PF3D7_1125200 (Ubiquitin-like domain-containing protein) in Plasmodium falciparum

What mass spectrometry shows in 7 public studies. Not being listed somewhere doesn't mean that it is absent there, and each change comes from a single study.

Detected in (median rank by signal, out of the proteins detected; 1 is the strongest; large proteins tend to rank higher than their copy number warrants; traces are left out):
- stage V gametocytes: #720 of 2300 (1 study)
- gametocytes: #1300 of 3300 (2 studies, 1200 to 1400)
- asexual blood stage (Plasmodium falciparum with Homo sapiens): #1900 of 5900 (1 study)
- cultured cells: #2000 of 3800 (2 studies, 1900 to 2000)

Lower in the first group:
- GD1 knockout vs wild type, day 3 — Plasmodium falciparum gametocytes in cultured human red blood cells — 1.8× (n=5)
- GD1 knockout vs wild type, day 5 — Plasmodium falciparum gametocytes in cultured human red blood cells — 2.7× (n=5)

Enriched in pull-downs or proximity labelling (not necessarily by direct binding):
- rapalog-induced miniTurbo recruitment to PfVAP vs no rapalog — streptavidin pull-downs from Plasmodium falciparum 3D7 blood-stage parasites expressing 2xFKBP-PfVAP and FRB-miniTurbo — 2× (n=3)
- Pfs230-FLAG pull-down vs wild-type (untagged) pull-down — anti-FLAG pull-downs from stage V gametocytes of Plasmodium falciparum NF54/iGP2 — 2.3× (n=3)